== Pseudomonas putida NADH-quinone oxidoreductase subunit E (nuoE) [Q88FH4] ==

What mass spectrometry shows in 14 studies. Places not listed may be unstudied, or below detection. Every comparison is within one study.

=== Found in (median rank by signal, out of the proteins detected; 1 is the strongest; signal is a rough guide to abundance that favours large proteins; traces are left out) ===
cultured cells; no. 850 of 2000 (14 studies, middle half 740 to 1000)

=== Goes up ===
engineered Pseudomonas putida KT2440 strain 2162 cells | gacA deletion vs parent strain | 1.6-fold (n=4)
rhamnolipid-producing Pseudomonas putida JAG1 (KT2440 derivative) cells grown in M9 mineral medium | acetate vs glucose as sole carbon source | 1.7-fold (n=5)

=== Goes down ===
Pseudomonas putida KT2440 CRISPRi strains engineered for isoprenol production | CRISPRi PP_0368+PP_0528+PP_0812 vs control strain | 1.7-fold (n=3)
Pseudomonas putida KT2440 CRISPRi strains engineered for isoprenol production | CRISPRi PP_0368+PP_0751+PP_0812 vs control strain | 1.7-fold (n=3)
Pseudomonas putida KT2440 CRISPRi strains engineered for isoprenol production | CRISPRi PP_0368+PP_0812+PP_0813+PP_0815 vs control strain | 1.6-fold (n=3)
Pseudomonas putida KT2440 CRISPRi strains engineered for isoprenol production | CRISPRi PP_0368+PP_0812+PP_0814 vs control strain | 1.6-fold (n=3); this study has 5 more such comparisons